Streptomyces coelicolor SCO4444 (Glutathione peroxidase)

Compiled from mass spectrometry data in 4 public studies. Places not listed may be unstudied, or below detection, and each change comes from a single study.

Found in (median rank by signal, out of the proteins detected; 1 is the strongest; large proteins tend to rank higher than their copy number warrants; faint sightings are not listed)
* cultured cells; no. 720 of 1900 (4 studies, 530 to 1400)

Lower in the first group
* mycelium of Streptomyces coelicolor M1152 from batch fermentations vs mycelium of Streptomyces coelicolor M145 from batch fermentations; M1152 vs M145 at 33 h after inoculation: 13× (n=3)
* Streptomyces coelicolor colonies grown on SFM agar; strain 2H1A vs wild type: quantified only in Wild type (n=3)
* Streptomyces coelicolor colonies grown on SFM agar; strain 2H1I vs wild type: quantified only in Wild type (n=3)
* Streptomyces coelicolor colonies grown on SFM agar; strain 9H1B vs wild type: 2.1× (n=3)